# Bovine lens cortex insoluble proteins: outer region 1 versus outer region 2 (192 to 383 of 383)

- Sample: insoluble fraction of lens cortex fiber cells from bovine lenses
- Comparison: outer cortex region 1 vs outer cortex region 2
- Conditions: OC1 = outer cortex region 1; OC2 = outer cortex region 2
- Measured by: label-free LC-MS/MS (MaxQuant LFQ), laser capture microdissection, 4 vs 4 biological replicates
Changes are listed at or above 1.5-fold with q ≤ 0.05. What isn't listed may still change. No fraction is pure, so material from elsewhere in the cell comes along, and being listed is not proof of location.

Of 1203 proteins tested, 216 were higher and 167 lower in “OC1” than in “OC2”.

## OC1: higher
HSBP1 (Heat shock factor-binding protein 1): 3×; PDIA6 (Protein disulfide-isomerase A6): 3×; RPS20 (Small ribosomal subunit protein uS10): 3×; RPS9 (Small ribosomal subunit protein uS4): 3×; RPL10A (Large ribosomal subunit protein uL1): 3×; RPL7 (Large ribosomal subunit protein uL30): 3×; RPL12 (Large ribosomal subunit protein uL11): 3×; ERP29 (Endoplasmic reticulum resident protein 29): 3×; TECR (Very-long-chain enoyl-CoA reductase): 2.9×; SCFD2 (Sec1 family domain containing 2): 2.9×; YBX1 (Y-box-binding protein 1): 2.9×; PNPLA6 (Patatin like phospholipase domain containing 6): 2.9×; PGM2 (Phosphoglucomutase 2): 2.9×; ANXA5 (Annexin): 2.9×.
HIP1R (Huntingtin interacting protein 1 related): 2.9×; RPS2 (Small ribosomal subunit protein uS5): 2.9×; RPL11 (Large ribosomal subunit protein uL5): 2.9×; LMAN2 (LMAN2 protein): 2.8×; GSTM3 (Glutathione S-transferase): 2.8×; PCYOX1L (Prenylcysteine oxidase 1-like): 2.8×; GBF1 (SEC7 domain-containing protein): 2.8×; RPS15A (Small ribosomal subunit protein uS8): 2.8×; SMAD2 (Mothers against decapentaplegic homolog 2): 2.8×; DDX6 (RNA helicase): 2.8×; RPL9 (Large ribosomal subunit protein uL6): 2.8×; LPCAT1 (Lysophosphatidylcholine acyltransferase 1): 2.8×; CALD1 (Non-muscle caldesmon): 2.7×; RPS3 (Small ribosomal subunit protein uS3): 2.7×.
ILVBL (2-hydroxyacyl-CoA lyase 2): 2.7×; SNX3 (Sorting nexin-3): 2.7×; RPL23 (Large ribosomal subunit protein uL14): 2.7×; RPS8 (Small ribosomal subunit protein eS8): 2.7×; RPS13 (Small ribosomal subunit protein uS15): 2.7×; RPS10 (Small ribosomal subunit protein eS10): 2.7×; KIF3A (Kinesin-like protein): 2.6×; TRMT112 (Multifunctional methyltransferase subunit TRM112-like protein): 2.6×; RPS14 (Uncharacterized protein): 2.6×; RPL28 (Large ribosomal subunit protein eL28): 2.6×; AP1B1 (AP complex subunit beta): 2.6×; RPL3 (Large ribosomal subunit protein uL3): 2.5×; RPS11 (Small ribosomal subunit protein uS17): 2.5×; SURF4 (Surfeit locus protein 4): 2.5×.
REEP5 (Receptor expression-enhancing protein 5): 2.5×; PLEKHA5 (Pleckstrin homology domain containing A5): 2.5×; PBXIP1 (Pre-B-cell leukemia transcription factor-interacting protein 1): 2.5×; CAPN1 (Calpain-1 catalytic subunit): 2.5×; ARHGEF11 (Rho guanine nucleotide exchange factor 11): 2.4×; YWHAQ (14-3-3 protein theta): 2.4×; CCDC124 (Coiled-coil domain-containing protein 124): 2.4×; RPL31 (Large ribosomal subunit protein eL31): 2.4×; RPL34 (60S ribosomal protein L34): 2.4×; VARS1 (Valyl-tRNA synthetase): 2.4×; G3BP1 (Ras GTPase-activating protein-binding protein 1): 2.4×; SEPTIN2 (Septin-2): 2.4×; RPS16 (Small ribosomal subunit protein uS9): 2.4×; RPS19 (Small ribosomal subunit protein eS19): 2.4×.
RPL18 (Large ribosomal subunit protein eL18): 2.4×; COPB2 (Coatomer subunit beta'): 2.4×; PON2 (Serum paraoxonase/arylesterase 2): 2.4×; APRT (Adenine phosphoribosyltransferase): 2.4×; RPS27L (Small ribosomal subunit protein eS27-like): 2.3×; ARHGAP12 (Rho GTPase activating protein 12): 2.3×; PLEKHA2 (Pleckstrin homology domain-containing family A member 2): 2.3×; CLIC1 (Chloride intracellular channel protein 1): 2.3×; RPS5 (Small ribosomal subunit protein uS7): 2.3×; PKP4 (Plakophilin 4): 2.3×; GALM (Galactose mutarotase): 2.3×; RACK1 (Small ribosomal subunit protein RACK1): 2.2×; RPL4 (Large ribosomal subunit protein uL4): 2.2×; RPS4Y1 (40S ribosomal protein S4): 2.2×.
LDHA (L-lactate dehydrogenase A chain): 2.2×; SLC2A1 (Solute carrier family 2, facilitated glucose transporter member 1): 2.2×; SRD5A2 (3-oxo-5-alpha-steroid 4-dehydrogenase): 2.1×; SBDS (Ribosome maturation protein SBDS): 2.1×; FYN (Tyrosine-protein kinase Fyn): 2.1×; ATP2A2 (Calcium-transporting ATPase): 2.1×; CAPG (Macrophage-capping protein): 2.1×; MYH9 (Myosin heavy chain 9): 2.1×; DRG1 (Developmentally-regulated GTP-binding protein 1): 2.1×; TMED10 (Transmembrane emp24 domain-containing protein 10): 2.1×; DERL1 (Derlin-1): 2.1×; TMX4 (TMX4 protein): 2.1×; TMED9 (Transmembrane emp24 domain-containing protein 9): 2×; ILK (Scaffold protein ILK): 2×.
USP10 (Ubiquitin carboxyl-terminal hydrolase 10): 2×; JAG1 (Delta-like protein): 2×; RTN4 (Reticulon): 2×; MGARP (Protein MGARP): 2×; STK39 (Non-specific serine/threonine protein kinase): 1.9×; IPO4 (Importin 4): 1.9×; FOCAD (Focadhesin): 1.9×; PPL (Periplakin): 1.9×; BAG6 (BCL2-associated athanogene 6): 1.9×; VMA22 (Vacuolar ATPase assembly protein VMA22): 1.9×; RPS25 (Small ribosomal subunit protein eS25): 1.9×; PRXL2A (Peroxiredoxin-like 2A): 1.9×; MIF (Macrophage migration inhibitory factor): 1.8×; EIF4G1 (Eukaryotic translation initiation factor 4 gamma 1): 1.8×.
PCYOX1 (Prenylcysteine oxidase 1): 1.8×; KIF1A (Kinesin family member 1A): 1.8×; CALM (Calmodulin): 1.8×; RPL24 (Large ribosomal subunit protein eL24): 1.8×; CAP2 (Adenylyl cyclase-associated protein): 1.8×; LDHB (L-lactate dehydrogenase B chain): 1.8×; CANX (Calnexin): 1.7×; PDLIM5 (PDZ and LIM domain 5): 1.7×; NTPCR (Cancer-related nucleoside-triphosphatase homolog): 1.7×; ANXA8 (Annexin A8): 1.7×; RPS12 (Small ribosomal subunit protein eS12): 1.7×; EIF5 (Eukaryotic translation initiation factor 5): 1.6×; USP9X (Ubiquitinyl hydrolase 1): 1.6×; AHNAK (AHNAK nucleoprotein): 1.6×.
FKBP2 (Peptidyl-prolyl cis-trans isomerase FKBP2): 1.6×; GSPT1 (G1 to S phase transition 1): 1.6×; EEF1A1 (Elongation factor 1-alpha 1): 1.5×; CRYAB (Alpha-crystallin B chain): 1.5×.

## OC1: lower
OSBP2 (Oxysterol-binding protein): 2.1×; PSMB2 (Proteasome subunit beta type-2): 2.1×; PSMB4 (Proteasome subunit beta type-4): 2.1×; RAB11FIP1 (RAB11 family interacting protein 1): 2×; H2BC11 (Histone H2B): 2×; PGK1 (Phosphoglycerate kinase 1): 2×; RHOG (Ras homolog family member G): 2×; ISOC1 (Isochorismatase domain-containing protein 1): 2×; RHOA (Transforming protein RhoA): 2×; RTCA (RNA 3'-terminal phosphate cyclase): 2×; PRX (Periaxin): 2×; PRDX6 (Peroxiredoxin-6): 2×; NRAS (NRAS protein): 2×; SNCG (Gamma-synuclein): 2×; YKT6 (Synaptobrevin homolog YKT6): 2×; DNAJC7 (DnaJ heat shock protein family (Hsp40) member C7): 2×; DNAJB6 (DnaJ homolog subfamily B member 6): 2×; GPD1L (Glycerol-3-phosphate dehydrogenase): 2×; HNRNPH3 (Heterogeneous nuclear ribonucleoprotein H3): 2×; UBE2D3 (Ubiquitin-conjugating enzyme E2 D3): 1.9×; PSMB6 (Proteasome subunit beta type-6): 1.9×; CUL3 (Cullin 3): 1.9×; EPB41 (Protein 4.1): 1.9×; ATP5MG (ATP synthase F(0) complex subunit g, mitochondrial): 1.9×; H3-3A/H3-5 (Histone H3.3): 1.9×; UBE2L3 (Ubiquitin-conjugating enzyme E2 L3): 1.9×; CDC42BPB (Non-specific serine/threonine protein kinase): 1.9×.
ADH5 (Alcohol dehydrogenase class-3): 1.9×; ANK2 (Ankyrin 2): 1.9×; PSMB5 (Proteasome subunit beta type-5): 1.9×; PSMB7 (Proteasome subunit beta type-7): 1.8×; SIRT2 (Sirtuin 2): 1.8×; PSMB3 (Proteasome subunit beta type-3): 1.8×; PSMC5 (26S proteasome regulatory subunit 8): 1.8×; RAB21 (Ras-related protein Rab-21): 1.8×; PPCS (Phosphopantothenoylcysteine synthetase): 1.8×; CRYGS (Gamma-crystallin S): 1.8×; PSMB1 (Proteasome subunit beta type-1): 1.8×; PSMD8 (26S proteasome non-ATPase regulatory subunit 8): 1.8×; UQCR10 (Cytochrome b-c1 complex subunit 9): 1.8×; PLA2G16 (LRAT domain-containing protein): 1.8×; PSMA1 (Proteasome subunit alpha type-1): 1.7×; PSMA6 (Proteasome subunit alpha type-6): 1.7×; SORD (Sorbitol dehydrogenase): 1.7×; PYCR3 (Pyrroline-5-carboxylate reductase 3): 1.7×; CMTM7 (CKLF-like MARVEL transmembrane domain containing 7): 1.7×; CRYZ (Zeta-crystallin): 1.7×; TXNL1 (Thioredoxin like 1): 1.7×; VDAC3 (Non-selective voltage-gated ion channel VDAC3): 1.7×; RAN (GTP-binding nuclear protein Ran): 1.7×; VDAC2 (Non-selective voltage-gated ion channel VDAC2): 1.7×; NAMPT (Nicotinamide phosphoribosyltransferase): 1.7×; SCRN1 (Secernin-1): 1.7×; FLNC (Filamin C): 1.7×.
DDAH1 (N(G),N(G)-dimethylarginine dimethylaminohydrolase 1): 1.7×; UBE2V2 (Ubiquitin-conjugating enzyme E2 variant 2): 1.7×; JAM3 (Junctional adhesion molecule 3): 1.7×; GSS (Glutathione synthetase): 1.7×; HADHA (Enoyl-CoA hydratase): 1.7×; ME1 (Malic enzyme): 1.6×; PFKL (ATP-dependent 6-phosphofructokinase, liver type): 1.6×; RAB5B (RAB5B, member RAS oncogene family): 1.6×; SPR (Sepiapterin reductase): 1.6×; PHB2 (Prohibitin-2): 1.6×; CRIP2 (Cysteine-rich protein 2): 1.6×; RAB1A (RAB1A, member RAS oncogene family): 1.6×; ACTG1 (Actin, cytoplasmic 2): 1.6×; PSMC6 (26S proteasome regulatory subunit 10B): 1.6×; ACTR1A (Actin related protein 1A): 1.6×; UBE2N (Ubiquitin-conjugating enzyme E2 N): 1.6×; PSMC1 (Proteasome 26S subunit, ATPase 1): 1.5×; GPI (Glucose-6-phosphate isomerase): 1.5×; CTNNB1 (Catenin beta-1): 1.5×; PRDX2 (Peroxiredoxin-2): 1.5×; CTNND1 (Catenin delta 1): 1.5×; CYB5R3 (NADH-cytochrome b5 reductase 3): 1.5×.